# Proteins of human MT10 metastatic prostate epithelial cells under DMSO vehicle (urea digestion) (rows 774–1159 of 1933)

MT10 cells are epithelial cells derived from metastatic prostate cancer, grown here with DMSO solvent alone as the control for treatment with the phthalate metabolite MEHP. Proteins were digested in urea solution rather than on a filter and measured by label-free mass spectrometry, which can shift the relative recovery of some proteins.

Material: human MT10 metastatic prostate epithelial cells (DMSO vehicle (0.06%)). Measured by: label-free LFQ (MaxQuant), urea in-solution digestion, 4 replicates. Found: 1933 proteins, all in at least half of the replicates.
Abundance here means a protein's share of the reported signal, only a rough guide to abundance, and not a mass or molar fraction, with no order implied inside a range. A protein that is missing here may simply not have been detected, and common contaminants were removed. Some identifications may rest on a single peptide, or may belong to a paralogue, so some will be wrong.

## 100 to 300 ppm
{"gene_name": "A2VCL2", "protein": ""}
{"gene_name": "ABRACL", "protein": "Costars family protein ABRACL"}
{"gene_name": "ACADVL", "protein": "Very long-chain specific acyl-CoA dehydrogenase, mitochondrial"}
{"gene_name": "ACAT1", "protein": "Acetyl-CoA acetyltransferase, mitochondrial"}
{"gene_name": "ACP1", "protein": "Low molecular weight phosphotyrosine protein phosphatase"}
{"gene_name": "ADSS2", "protein": "Adenylosuccinate synthetase isozyme 2"}
{"gene_name": "AHCYL1", "protein": "S-adenosylhomocysteine hydrolase-like protein 1"}
{"gene_name": "AIMP2", "protein": "Aminoacyl tRNA synthase complex-interacting multifunctional protein 2"}
{"gene_name": "AIP", "protein": "AH receptor-interacting protein"}
{"gene_name": "ALDH7A1", "protein": "Alpha-aminoadipic semialdehyde dehydrogenase"}
{"gene_name": "ANXA11", "protein": "Annexin A11"}
{"gene_name": "AP2A1", "protein": "AP-2 complex subunit alpha-1"}
{"gene_name": "ARL3", "protein": "ADP-ribosylation factor-like protein 3"}
{"gene_name": "ARL8B", "protein": "ADP-ribosylation factor-like protein 8B"}
{"gene_name": "ATP6V1B2", "protein": "V-type proton ATPase subunit B, brain isoform"}
{"gene_name": "BASP1", "protein": "Brain acid soluble protein 1"}
{"gene_name": "BUB3", "protein": "Mitotic checkpoint protein BUB3"}
{"gene_name": "BZW1", "protein": "eIF5-mimic protein 2"}
{"gene_name": "CAPG", "protein": "Macrophage-capping protein"}
{"gene_name": "CARHSP1", "protein": "Calcium-regulated heat-stable protein 1"}
{"gene_name": "CASK", "protein": "Peripheral plasma membrane protein CASK"}
{"gene_name": "CCDC47", "protein": "PAT complex subunit CCDC47"}
{"gene_name": "CDK1", "protein": "Cyclin-dependent kinase 1"}
{"gene_name": "CHMP4B", "protein": "Charged multivesicular body protein 4b"}
{"gene_name": "CLTA", "protein": "Clathrin light chain A"}
{"gene_name": "CMPK1", "protein": "UMP-CMP kinase"}
{"gene_name": "CNDP2", "protein": "Cytosolic non-specific dipeptidase"}
{"gene_name": "COPZ1", "protein": "Coatomer subunit zeta-1"}
{"gene_name": "COX4I1", "protein": "Cytochrome c oxidase subunit 4 isoform 1, mitochondrial"}
{"gene_name": "CPNE1", "protein": "Copine-1"}
{"gene_name": "CYB5B", "protein": "Cytochrome b5 type B"}
{"gene_name": "DCUN1D5", "protein": "DCN1-like protein 5"}
{"gene_name": "DDX19A", "protein": "ATP-dependent RNA helicase DDX19A"}
{"gene_name": "DDX39A", "protein": "ATP-dependent RNA helicase DDX39A"}
{"gene_name": "DDX46", "protein": "Probable ATP-dependent RNA helicase DDX46"}
{"gene_name": "DLST", "protein": "Dihydrolipoyllysine-residue succinyltransferase component of 2-oxoglutarate dehydrogenase complex, mitochondrial"}
{"gene_name": "DNAAF5", "protein": "Dynein axonemal assembly factor 5"}
{"gene_name": "DNAJB11", "protein": "DnaJ homolog subfamily B member 11"}
{"gene_name": "DNAJC9", "protein": "DnaJ homolog subfamily C member 9"}
{"gene_name": "DPYSL3", "protein": "Dihydropyrimidinase-related protein 3"}
{"gene_name": "DYNLL1", "protein": "Dynein light chain 1, cytoplasmic"}
{"gene_name": "EFHD2", "protein": "EF-hand domain-containing protein D2"}
{"gene_name": "EIF3H", "protein": "Eukaryotic translation initiation factor 3 subunit H"}
{"gene_name": "EIF3J", "protein": "Eukaryotic translation initiation factor 3 subunit J"}
{"gene_name": "ESYT1", "protein": "Extended synaptotagmin-1"}
{"gene_name": "ETFB", "protein": "Electron transfer flavoprotein subunit beta"}
{"gene_name": "FAM98B", "protein": "Protein FAM98B"}
{"gene_name": "FAR1", "protein": "Fatty acyl-CoA reductase 1"}
{"gene_name": "FARSA", "protein": "Phenylalanine--tRNA ligase alpha subunit"}
{"gene_name": "FKBP1A", "protein": "Peptidyl-prolyl cis-trans isomerase FKBP1A"}
{"gene_name": "FUBP3", "protein": "Far upstream element-binding protein 3"}
{"gene_name": "FXR1", "protein": "RNA-binding protein FXR1"}
{"gene_name": "GALE", "protein": "UDP-glucose 4-epimerase"}
{"gene_name": "GDI1", "protein": "Rab GDP dissociation inhibitor alpha"}
{"gene_name": "GNPNAT1", "protein": "Glucosamine 6-phosphate N-acetyltransferase"}
{"gene_name": "GPS1", "protein": "COP9 signalosome complex subunit 1"}
{"gene_name": "H1-10", "protein": "Histone H1.10"}
{"gene_name": "HADHB", "protein": "Trifunctional enzyme subunit beta, mitochondrial"}
{"gene_name": "HMGA1", "protein": "High mobility group protein HMG-I/HMG-Y"}
{"gene_name": "IDH3G", "protein": "Isocitrate dehydrogenase [NAD] subunit gamma, mitochondrial"}
{"gene_name": "ITPA", "protein": "Inosine triphosphate pyrophosphatase"}
{"gene_name": "KMT2A", "protein": "Histone-lysine N-methyltransferase 2A"}
{"gene_name": "LAD1", "protein": "Ladinin-1"}
{"gene_name": "MAP2K1", "protein": "Dual specificity mitogen-activated protein kinase kinase 1"}
{"gene_name": "ME1", "protein": "NADP-dependent malic enzyme"}
{"gene_name": "MRPL12", "protein": "Large ribosomal subunit protein bL12m"}
{"gene_name": "MT-CO2", "protein": "Cytochrome c oxidase subunit 2"}
{"gene_name": "MVD", "protein": "Diphosphomevalonate decarboxylase"}
{"gene_name": "MYBBP1A", "protein": "Myb-binding protein 1A"}
{"gene_name": "MYDGF", "protein": "Myeloid-derived growth factor"}
{"gene_name": "NAXE", "protein": "NAD(P)H-hydrate epimerase"}
{"gene_name": "NDRG1", "protein": "Protein NDRG1"}
{"gene_name": "NIBAN2", "protein": "Protein Niban 2"}
{"gene_name": "NMT1", "protein": "Glycylpeptide N-tetradecanoyltransferase 1"}
{"gene_name": "NOP58", "protein": "Nucleolar protein 58"}
{"gene_name": "NUP155", "protein": "Nuclear pore complex protein Nup155"}
{"gene_name": "PABPN1", "protein": "Polyadenylate-binding protein 2"}
{"gene_name": "PDCD6", "protein": "Programmed cell death protein 6"}
{"gene_name": "PFDN6", "protein": "Prefoldin subunit 6"}
{"gene_name": "PKP3", "protein": "Plakophilin-3"}
{"gene_name": "PLPBP", "protein": "Pyridoxal phosphate homeostasis protein"}
{"gene_name": "PPM1G", "protein": "Protein phosphatase 1G"}
{"gene_name": "PPP1CB", "protein": "Serine/threonine-protein phosphatase PP1-beta catalytic subunit"}
{"gene_name": "PSMD6", "protein": "26S proteasome non-ATPase regulatory subunit 6"}
{"gene_name": "PSMD8", "protein": "26S proteasome non-ATPase regulatory subunit 8"}
{"gene_name": "PSMF1", "protein": "Proteasome inhibitor PI31 subunit"}
{"gene_name": "RAB1B", "protein": "Ras-related protein Rab-1B"}
{"gene_name": "RBBP4", "protein": "Histone-binding protein RBBP4"}
{"gene_name": "RBM14", "protein": "RNA-binding protein 14"}
{"gene_name": "RBM8A", "protein": "RNA-binding protein 8A"}
{"gene_name": "RNPEP", "protein": "Aminopeptidase B"}
{"gene_name": "RPA2", "protein": "Replication protein A 32 kDa subunit"}
{"gene_name": "RPA3", "protein": "Replication protein A 14 kDa subunit"}
{"gene_name": "RPL37A", "protein": "Large ribosomal subunit protein eL43"}
{"gene_name": "SAFB", "protein": "Scaffold attachment factor B1"}
{"gene_name": "SEC13", "protein": "Protein SEC13 homolog"}
{"gene_name": "SEC24C", "protein": "Protein transport protein Sec24C"}
{"gene_name": "SEPTIN11", "protein": "Septin-11"}
{"gene_name": "SF3B4", "protein": "Splicing factor 3B subunit 4"}
{"gene_name": "SH3BGRL3", "protein": "SH3 domain-binding glutamic acid-rich-like protein 3"}
{"gene_name": "SLC1A5", "protein": "Neutral amino acid transporter B(0)"}
{"gene_name": "SLFN11", "protein": "Schlafen family member 11"}
{"gene_name": "SNRNP70", "protein": "U1 small nuclear ribonucleoprotein 70 kDa"}
{"gene_name": "SOD2", "protein": "Superoxide dismutase [Mn], mitochondrial"}
{"gene_name": "SPR", "protein": "Sepiapterin reductase"}
{"gene_name": "SRI", "protein": "Sorcin"}
{"gene_name": "SSR4", "protein": "Translocon-associated protein subunit delta"}
{"gene_name": "SSRP1", "protein": "FACT complex subunit SSRP1"}
{"gene_name": "STAU1", "protein": "Double-stranded RNA-binding protein Staufen homolog 1"}
{"gene_name": "STOML2", "protein": "Stomatin-like protein 2, mitochondrial"}
{"gene_name": "TES", "protein": "Testin"}
{"gene_name": "TFG", "protein": "Protein TFG"}
{"gene_name": "TRA2B", "protein": "Transformer-2 protein homolog beta"}
{"gene_name": "UFM1", "protein": "Ubiquitin-fold modifier 1"}
{"gene_name": "USP7", "protein": "Ubiquitin carboxyl-terminal hydrolase 7"}
{"gene_name": "VBP1", "protein": "Prefoldin subunit 3"}
{"gene_name": "VDAC3", "protein": "Non-selective voltage-gated ion channel VDAC3"}
{"gene_name": "VPS29", "protein": "Vacuolar protein sorting-associated protein 29"}
{"gene_name": "WDR77", "protein": "Methylosome protein WDR77"}
{"gene_name": "YAP1", "protein": "Transcriptional coactivator YAP1"}

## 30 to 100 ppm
{"gene_name": "AASDHPPT", "protein": "L-aminoadipate-semialdehyde dehydrogenase-phosphopantetheinyl transferase"}
{"gene_name": "ACIN1", "protein": "Apoptotic chromatin condensation inducer in the nucleus"}
{"gene_name": "ACOT1", "protein": "Acyl-coenzyme A thioesterase 1"}
{"gene_name": "ACOT7", "protein": "Cytosolic acyl coenzyme A thioester hydrolase"}
{"gene_name": "ACSL4", "protein": "Long-chain-fatty-acid--CoA ligase 4"}
{"gene_name": "ACTL6A", "protein": "Actin-like protein 6A"}
{"gene_name": "ADAR", "protein": "Double-stranded RNA-specific adenosine deaminase"}
{"gene_name": "ADIRF", "protein": "Adipogenesis regulatory factor"}
{"gene_name": "ADSL", "protein": "Adenylosuccinate lyase"}
{"gene_name": "AGL", "protein": "Glycogen debranching enzyme"}
{"gene_name": "AGPS", "protein": "Alkyldihydroxyacetonephosphate synthase, peroxisomal"}
{"gene_name": "AHNAK2", "protein": "Protein AHNAK2"}
{"gene_name": "AK4", "protein": "Adenylate kinase 4, mitochondrial"}
{"gene_name": "AKR1C3", "protein": "Aldo-keto reductase family 1 member C3"}
{"gene_name": "ALDH3A1", "protein": "Aldehyde dehydrogenase, dimeric NADP-preferring"}
{"gene_name": "ANXA4", "protein": "Annexin A4"}
{"gene_name": "APEH", "protein": "Acylamino-acid-releasing enzyme"}
{"gene_name": "API5", "protein": "Apoptosis inhibitor 5"}
{"gene_name": "APMAP", "protein": "Adipocyte plasma membrane-associated protein"}
{"gene_name": "ARF6", "protein": "ADP-ribosylation factor 6"}
{"gene_name": "ARHGAP1", "protein": "Rho GTPase-activating protein 1"}
{"gene_name": "ARHGAP29", "protein": "Rho GTPase-activating protein 29"}
{"gene_name": "ARPC3", "protein": "Actin-related protein 2/3 complex subunit 3"}
{"gene_name": "ARPC5L", "protein": "Actin-related protein 2/3 complex subunit 5-like protein"}
{"gene_name": "ATOX1", "protein": "Copper transport protein ATOX1"}
{"gene_name": "ATP5F1C", "protein": "ATP synthase F(1) complex subunit gamma, mitochondrial"}
{"gene_name": "ATP5PD", "protein": "ATP synthase peripheral stalk subunit d, mitochondrial"}
{"gene_name": "ATP6V0D1", "protein": "V-type proton ATPase subunit d 1"}
{"gene_name": "ATXN2L", "protein": "Ataxin-2-like protein"}
{"gene_name": "BAG2", "protein": "BAG family molecular chaperone regulator 2"}
{"gene_name": "BAG3", "protein": "BAG family molecular chaperone regulator 3"}
{"gene_name": "BAG6", "protein": "Large proline-rich protein BAG6"}
{"gene_name": "BCAT1", "protein": "Branched-chain-amino-acid aminotransferase, cytosolic"}
{"gene_name": "BCLAF1", "protein": "Bcl-2-associated transcription factor 1"}
{"gene_name": "BICD2", "protein": "Protein bicaudal D homolog 2"}
{"gene_name": "BID", "protein": "BH3-interacting domain death agonist"}
{"gene_name": "BPNT1", "protein": "3'(2'),5'-bisphosphate nucleotidase 1"}
{"gene_name": "CARS1", "protein": "Cysteine--tRNA ligase, cytoplasmic"}
{"gene_name": "CAST", "protein": "Calpastatin"}
{"gene_name": "CAT", "protein": "Catalase"}
{"gene_name": "CDC5L", "protein": "Cell division cycle 5-like protein"}
{"gene_name": "CIAPIN1", "protein": "Anamorsin"}
{"gene_name": "CLIC4", "protein": "Chloride intracellular channel protein 4"}
{"gene_name": "COPS2", "protein": "COP9 signalosome complex subunit 2"}
{"gene_name": "COPS3", "protein": "COP9 signalosome complex subunit 3"}
{"gene_name": "COPS4", "protein": "COP9 signalosome complex subunit 4"}
{"gene_name": "COPS6", "protein": "COP9 signalosome complex subunit 6"}
{"gene_name": "COX5B", "protein": "Cytochrome c oxidase subunit 5B, mitochondrial"}
{"gene_name": "COX6B1", "protein": "Cytochrome c oxidase subunit 6B1"}
{"gene_name": "CPNE3", "protein": "Copine-3"}
{"gene_name": "CPSF6", "protein": "Cleavage and polyadenylation specificity factor subunit 6"}
{"gene_name": "CPT1A", "protein": "Carnitine O-palmitoyltransferase 1, liver isoform"}
{"gene_name": "CPT2", "protein": "Carnitine O-palmitoyltransferase 2, mitochondrial"}
{"gene_name": "CRABP2", "protein": "Cellular retinoic acid-binding protein 2"}
{"gene_name": "CRKL", "protein": "Crk-like protein"}
{"gene_name": "CSDE1", "protein": "Cold shock domain-containing protein E1"}
{"gene_name": "CSNK2A2", "protein": "Casein kinase II subunit alpha'"}
{"gene_name": "CTBP2", "protein": "C-terminal-binding protein 2"}
{"gene_name": "CUL4B", "protein": "Cullin-4B"}
{"gene_name": "CYB5R3", "protein": "NADH-cytochrome b5 reductase 3"}
{"gene_name": "CYFIP1", "protein": "Cytoplasmic FMR1-interacting protein 1"}
{"gene_name": "CYRIB", "protein": "CYFIP-related Rac1 interactor B"}
{"gene_name": "DCTPP1", "protein": "dCTP pyrophosphatase 1"}
{"gene_name": "DDAH1", "protein": "N(G),N(G)-dimethylarginine dimethylaminohydrolase 1"}
{"gene_name": "DDX27", "protein": "Probable ATP-dependent RNA helicase DDX27"}
{"gene_name": "DECR1", "protein": "2,4-dienoyl-CoA reductase [(3E)-enoyl-CoA-producing], mitochondrial"}
{"gene_name": "DHFR", "protein": "Dihydrofolate reductase"}
{"gene_name": "DLD", "protein": "Dihydrolipoyl dehydrogenase, mitochondrial"}
{"gene_name": "DNAJB1", "protein": "DnaJ homolog subfamily B member 1"}
{"gene_name": "DNM1", "protein": "Dynamin-1"}
{"gene_name": "DR1", "protein": "Protein Dr1"}
{"gene_name": "DYNC1I2", "protein": "Cytoplasmic dynein 1 intermediate chain 2"}
{"gene_name": "DYNC1LI2", "protein": "Cytoplasmic dynein 1 light intermediate chain 2"}
{"gene_name": "DYNLRB1", "protein": "Dynein light chain roadblock-type 1"}
{"gene_name": "EBP", "protein": "3-beta-hydroxysteroid-Delta(8),Delta(7)-isomerase"}
{"gene_name": "ECH1", "protein": "Delta(3,5)-Delta(2,4)-dienoyl-CoA isomerase, mitochondrial"}
{"gene_name": "EDC4", "protein": "Enhancer of mRNA-decapping protein 4"}
{"gene_name": "EDF1", "protein": "Endothelial differentiation-related factor 1"}
{"gene_name": "EEF1E1", "protein": "Eukaryotic translation elongation factor 1 epsilon-1"}
{"gene_name": "EGFR", "protein": "Epidermal growth factor receptor"}
{"gene_name": "EIF1AX", "protein": "Eukaryotic translation initiation factor 1A, X-chromosomal"}
{"gene_name": "EIF2A", "protein": "Eukaryotic translation initiation factor 2A"}
{"gene_name": "EIF2AK2", "protein": "Interferon-induced, double-stranded RNA-activated protein kinase"}
{"gene_name": "ENO2", "protein": "Gamma-enolase"}
{"gene_name": "ENOPH1", "protein": "Enolase-phosphatase E1"}
{"gene_name": "EPCAM", "protein": "Epithelial cell adhesion molecule"}
{"gene_name": "EPS8L2", "protein": "Epidermal growth factor receptor kinase substrate 8-like protein 2"}
{"gene_name": "EWSR1", "protein": "RNA-binding protein EWS"}
{"gene_name": "F3", "protein": "Tissue factor"}
{"gene_name": "FABP3", "protein": "Fatty acid-binding protein, heart"}
{"gene_name": "FLII", "protein": "Protein flightless-1 homolog"}
{"gene_name": "GALNT2", "protein": "Polypeptide N-acetylgalactosaminyltransferase 2"}
{"gene_name": "GCLC", "protein": "Glutamate--cysteine ligase catalytic subunit"}
{"gene_name": "GET3", "protein": "ATPase GET3"}
{"gene_name": "GFM1", "protein": "Elongation factor G, mitochondrial"}
{"gene_name": "GGCT", "protein": "Gamma-glutamylcyclotransferase"}
{"gene_name": "GLOD4", "protein": "Glyoxalase domain-containing protein 4"}
{"gene_name": "GLUL", "protein": "Glutamine synthetase"}
{"gene_name": "GMFB", "protein": "Glia maturation factor beta"}
{"gene_name": "GNB1", "protein": "Guanine nucleotide-binding protein G(I)/G(S)/G(T) subunit beta-1"}
{"gene_name": "GNL3", "protein": "Guanine nucleotide-binding protein-like 3"}
{"gene_name": "GYG1", "protein": "Glycogenin-1"}
{"gene_name": "HADH", "protein": "Hydroxyacyl-coenzyme A dehydrogenase, mitochondrial"}
{"gene_name": "HAT1", "protein": "Histone acetyltransferase type B catalytic subunit"}
{"gene_name": "HDAC1", "protein": "Histone deacetylase 1"}
{"gene_name": "HEATR1", "protein": "HEAT repeat-containing protein 1"}
{"gene_name": "HK1", "protein": "Hexokinase-1"}
{"gene_name": "HMGB2", "protein": "High mobility group protein B2"}
{"gene_name": "HNRNPUL2", "protein": "Heterogeneous nuclear ribonucleoprotein U-like protein 2"}
{"gene_name": "HSBP1", "protein": "Heat shock factor-binding protein 1"}
{"gene_name": "HSD17B12", "protein": "Very-long-chain 3-oxoacyl-CoA reductase"}
{"gene_name": "HSPBP1", "protein": "Hsp70-binding protein 1"}
{"gene_name": "IARS2", "protein": "Isoleucine--tRNA ligase, mitochondrial"}
{"gene_name": "IDE", "protein": "Insulin-degrading enzyme"}
{"gene_name": "IDH3A", "protein": "Isocitrate dehydrogenase [NAD] subunit alpha, mitochondrial"}
{"gene_name": "IL18", "protein": "Interleukin-18"}
{"gene_name": "IMMT", "protein": "MICOS complex subunit MIC60"}
{"gene_name": "ITGA2", "protein": "Integrin alpha-2"}
{"gene_name": "ITGB1", "protein": "Integrin beta-1"}
{"gene_name": "JPT2", "protein": "Jupiter microtubule associated homolog 2"}
{"gene_name": "KPNA6", "protein": "Importin subunit alpha-7"}
{"gene_name": "LACTB2", "protein": "Endoribonuclease LACTB2"}
{"gene_name": "LAMB3", "protein": "Laminin subunit beta-3"}
{"gene_name": "LAP3", "protein": "Cytosol aminopeptidase"}
{"gene_name": "LARP1", "protein": "La-related protein 1"}
{"gene_name": "LMAN1", "protein": "Protein ERGIC-53"}
{"gene_name": "LRRC47", "protein": "Leucine-rich repeat-containing protein 47"}
{"gene_name": "LSM2", "protein": "U6 snRNA-associated Sm-like protein LSm2"}
{"gene_name": "MAPK1", "protein": "Mitogen-activated protein kinase 1"}
{"gene_name": "MARCKS", "protein": "Myristoylated alanine-rich C-kinase substrate"}
{"gene_name": "MCTS1", "protein": "Malignant T-cell-amplified sequence 1"}
{"gene_name": "MESD", "protein": "LRP chaperone MESD"}
{"gene_name": "METAP1", "protein": "Methionine aminopeptidase 1"}
{"gene_name": "METAP2", "protein": "Methionine aminopeptidase 2"}
{"gene_name": "MRE11", "protein": "Double-strand break repair protein MRE11"}
{"gene_name": "MSH2", "protein": "DNA mismatch repair protein Msh2"}
{"gene_name": "MSH6", "protein": "DNA mismatch repair protein Msh6"}
{"gene_name": "MVK", "protein": "Mevalonate kinase"}
{"gene_name": "NAA15", "protein": "N-alpha-acetyltransferase 15, NatA auxiliary subunit"}
{"gene_name": "NAA50", "protein": "N-alpha-acetyltransferase 50"}
{"gene_name": "NHERF1", "protein": "Na(+)/H(+) exchange regulatory cofactor NHE-RF1"}
{"gene_name": "NIBAN1", "protein": "Protein Niban 1"}
{"gene_name": "NIP7", "protein": "60S ribosome subunit biogenesis protein NIP7 homolog"}
{"gene_name": "NOP2", "protein": "28S rRNA (cytosine(4447)-C(5))-methyltransferase"}
{"gene_name": "NOP56", "protein": "Nucleolar protein 56"}
{"gene_name": "NPLOC4", "protein": "Nuclear protein localization protein 4 homolog"}
{"gene_name": "NSFL1C", "protein": "NSFL1 cofactor p47"}
{"gene_name": "OAS3", "protein": "2'-5'-oligoadenylate synthase 3"}
{"gene_name": "OSBP", "protein": "Oxysterol-binding protein 1"}
{"gene_name": "OSBPL9", "protein": "Oxysterol-binding protein-related protein 9"}
{"gene_name": "OSTF1", "protein": "Osteoclast-stimulating factor 1"}
{"gene_name": "P4HA1", "protein": "Prolyl 4-hydroxylase subunit alpha-1"}
{"gene_name": "PABPC4", "protein": "Polyadenylate-binding protein 4"}
{"gene_name": "PDCD10", "protein": "Programmed cell death protein 10"}
{"gene_name": "PDCD5", "protein": "Programmed cell death protein 5"}
{"gene_name": "PEA15", "protein": "Astrocytic phosphoprotein PEA-15"}
{"gene_name": "PFDN1", "protein": "Prefoldin subunit 1"}
{"gene_name": "PFDN2", "protein": "Prefoldin subunit 2"}
{"gene_name": "PFKL", "protein": "ATP-dependent 6-phosphofructokinase, liver type"}
{"gene_name": "PFN2", "protein": "Profilin-2"}
{"gene_name": "PGLS", "protein": "6-phosphogluconolactonase"}
{"gene_name": "PGM2", "protein": "Phosphopentomutase"}
{"gene_name": "PGP", "protein": "Glycerol-3-phosphate phosphatase"}
{"gene_name": "PGRMC1", "protein": "Membrane-associated progesterone receptor component 1"}
{"gene_name": "PHLDB1", "protein": "Pleckstrin homology-like domain family B member 1"}
{"gene_name": "PI4K2A", "protein": "Phosphatidylinositol 4-kinase type 2-alpha"}
{"gene_name": "PITPNB", "protein": "Phosphatidylinositol transfer protein beta isoform"}
{"gene_name": "PLOD2", "protein": "Procollagen-lysine,2-oxoglutarate 5-dioxygenase 2"}
{"gene_name": "PMM2", "protein": "Phosphomannomutase 2"}
{"gene_name": "PPA2", "protein": "Inorganic pyrophosphatase 2, mitochondrial"}
{"gene_name": "PPP2R2A", "protein": "Serine/threonine-protein phosphatase 2A 55 kDa regulatory subunit B alpha isoform"}
{"gene_name": "PPP3CA", "protein": "Protein phosphatase 3 catalytic subunit alpha"}
{"gene_name": "PPP6R2", "protein": "Serine/threonine-protein phosphatase 6 regulatory subunit 2"}
{"gene_name": "PPP6R3", "protein": "Serine/threonine-protein phosphatase 6 regulatory subunit 3"}
{"gene_name": "PREP", "protein": "Prolyl endopeptidase"}
{"gene_name": "PRKAR1A", "protein": "cAMP-dependent protein kinase type I-alpha regulatory subunit"}
{"gene_name": "PRXL2A", "protein": "Peroxiredoxin-like 2A"}
{"gene_name": "PSMB7", "protein": "Proteasome subunit beta type-7"}
{"gene_name": "PSPC1", "protein": "Paraspeckle component 1"}
{"gene_name": "PTMS", "protein": "Parathymosin"}
{"gene_name": "PTPN11", "protein": "Tyrosine-protein phosphatase non-receptor type 11"}
{"gene_name": "PXN", "protein": "Paxillin"}
{"gene_name": "PYCARD", "protein": "Apoptosis-associated speck-like protein containing a CARD"}
{"gene_name": "RAB14", "protein": "Ras-related protein Rab-14"}
{"gene_name": "RAB21", "protein": "Ras-related protein Rab-21"}
{"gene_name": "RAD50", "protein": "DNA repair protein RAD50"}
{"gene_name": "RBM4", "protein": "RNA-binding protein 4"}
{"gene_name": "RCC1", "protein": "Regulator of chromosome condensation"}
{"gene_name": "RCN2", "protein": "Reticulocalbin-2"}
{"gene_name": "REEP5", "protein": "Receptor expression-enhancing protein 5"}
{"gene_name": "RFC2", "protein": "Replication factor C subunit 2"}
{"gene_name": "RFC5", "protein": "Replication factor C subunit 5"}
{"gene_name": "RPA1", "protein": "Replication protein A 70 kDa DNA-binding subunit"}
{"gene_name": "RRP12", "protein": "RRP12-like protein"}
{"gene_name": "SAE1", "protein": "SUMO-activating enzyme subunit 1"}
{"gene_name": "SAMHD1", "protein": "Deoxynucleoside triphosphate triphosphohydrolase SAMHD1"}
{"gene_name": "SAR1B", "protein": "Small COPII coat GTPase SAR1B"}
{"gene_name": "SARNP", "protein": "SAP domain-containing ribonucleoprotein"}
{"gene_name": "SCD", "protein": "Stearoyl-CoA desaturase"}
{"gene_name": "SCFD1", "protein": "Sec1 family domain-containing protein 1"}
{"gene_name": "SDCBP", "protein": "Syntenin-1"}
{"gene_name": "SEC61A1", "protein": "Protein transport protein Sec61 subunit alpha isoform 1"}
{"gene_name": "SF1", "protein": "Splicing factor 1"}
{"gene_name": "SF3A3", "protein": "Splicing factor 3A subunit 3"}
{"gene_name": "SGTA", "protein": "Small glutamine-rich tetratricopeptide repeat-containing protein alpha"}
{"gene_name": "SH3BGRL", "protein": "Adapter SH3BGRL"}
{"gene_name": "SHMT1", "protein": "Serine hydroxymethyltransferase, cytosolic"}
{"gene_name": "SKP1", "protein": "S-phase kinase-associated protein 1"}
{"gene_name": "SLIRP", "protein": "SRA stem-loop-interacting RNA-binding protein, mitochondrial"}
{"gene_name": "SMARCA5", "protein": "SWI/SNF-related matrix-associated actin-dependent regulator of chromatin subfamily A member 5"}
{"gene_name": "SMC2", "protein": "Structural maintenance of chromosomes protein 2"}
{"gene_name": "SMS", "protein": "Spermine synthase"}
{"gene_name": "SNCA", "protein": "Alpha-synuclein"}
{"gene_name": "SNRPA", "protein": "U1 small nuclear ribonucleoprotein A"}
{"gene_name": "SNRPA1", "protein": "U2 small nuclear ribonucleoprotein A'"}
{"gene_name": "SNRPC", "protein": "U1 small nuclear ribonucleoprotein C"}
{"gene_name": "SNX1", "protein": "Sorting nexin-1"}
{"gene_name": "SPCS2", "protein": "Signal peptidase complex subunit 2"}
{"gene_name": "SPCS3", "protein": "Signal peptidase complex subunit 3"}
{"gene_name": "SRM", "protein": "Spermidine synthase"}
{"gene_name": "SRP54", "protein": "Signal recognition particle subunit SRP54"}
{"gene_name": "SRP68", "protein": "Signal recognition particle subunit SRP68"}
{"gene_name": "SRP72", "protein": "Signal recognition particle subunit SRP72"}
{"gene_name": "STAT3", "protein": "Signal transducer and activator of transcription 3"}
{"gene_name": "STOM", "protein": "Stomatin"}
{"gene_name": "STT3A", "protein": "Dolichyl-diphosphooligosaccharide--protein glycosyltransferase subunit STT3A"}
{"gene_name": "SUGT1", "protein": "Protein SGT1 homolog"}
{"gene_name": "SUMO1", "protein": "Small ubiquitin-related modifier 1"}
{"gene_name": "SURF4", "protein": "Surfeit locus protein 4"}
{"gene_name": "TCEA1", "protein": "Transcription elongation factor A protein 1"}
{"gene_name": "THRAP3", "protein": "Thyroid hormone receptor-associated protein 3"}
{"gene_name": "TIAL1", "protein": "Nucleolysin TIAR"}
{"gene_name": "TIMM13", "protein": "Mitochondrial import inner membrane translocase subunit Tim13"}
{"gene_name": "TMED2", "protein": "Transmembrane emp24 domain-containing protein 2"}
{"gene_name": "TMED5", "protein": "Transmembrane emp24 domain-containing protein 5"}
{"gene_name": "TMEM33", "protein": "Transmembrane protein 33"}
{"gene_name": "TMEM43", "protein": "Transmembrane protein 43"}
{"gene_name": "TMOD3", "protein": "Tropomodulin-3"}
{"gene_name": "TOMM22", "protein": "Mitochondrial import receptor subunit TOM22 homolog"}
{"gene_name": "TOMM34", "protein": "Mitochondrial import receptor subunit TOM34"}
{"gene_name": "TOMM70", "protein": "Mitochondrial import receptor subunit TOM70"}
{"gene_name": "TRMT10C", "protein": "tRNA methyltransferase 10 homolog C"}
{"gene_name": "TSN", "protein": "Translin"}
{"gene_name": "TTLL12", "protein": "Tubulin--tyrosine ligase-like protein 12"}
{"gene_name": "TUBG1", "protein": "Tubulin gamma-1 chain"}
{"gene_name": "TWF2", "protein": "Twinfilin-2"}
{"gene_name": "TXNL1", "protein": "Thioredoxin-like protein 1"}
{"gene_name": "TXNRD1", "protein": "Thioredoxin reductase 1, cytoplasmic"}
{"gene_name": "UAP1", "protein": "UDP-N-acetylhexosamine pyrophosphorylase"}
{"gene_name": "UBA2", "protein": "SUMO-activating enzyme subunit 2"}
{"gene_name": "UBAP2L", "protein": "Ubiquitin-associated protein 2-like"}
{"gene_name": "UBE2M", "protein": "NEDD8-conjugating enzyme Ubc12"}
{"gene_name": "UBQLN1", "protein": "Ubiquilin-1"}
{"gene_name": "UBR4", "protein": "E3 ubiquitin-protein ligase UBR4"}
{"gene_name": "UCHL3", "protein": "Ubiquitin carboxyl-terminal hydrolase isozyme L3"}
{"gene_name": "UGP2", "protein": "UTP--glucose-1-phosphate uridylyltransferase"}
{"gene_name": "UMPS", "protein": "Uridine 5'-monophosphate synthase"}
{"gene_name": "UQCRH", "protein": "Cytochrome b-c1 complex subunit 6, mitochondrial"}
{"gene_name": "VARS1", "protein": "Valine--tRNA ligase"}
{"gene_name": "VPS4B", "protein": "Vacuolar protein sorting-associated protein 4B"}
{"gene_name": "WDR12", "protein": "Ribosome biogenesis protein WDR12"}
{"gene_name": "XPNPEP1", "protein": "Xaa-Pro aminopeptidase 1"}
{"gene_name": "XPO5", "protein": "Exportin-5"}
{"gene_name": "XPOT", "protein": "Exportin-T"}
{"gene_name": "XRN2", "protein": "5'-3' exoribonuclease 2"}
{"gene_name": "ZPR1", "protein": "Zinc finger protein ZPR1"}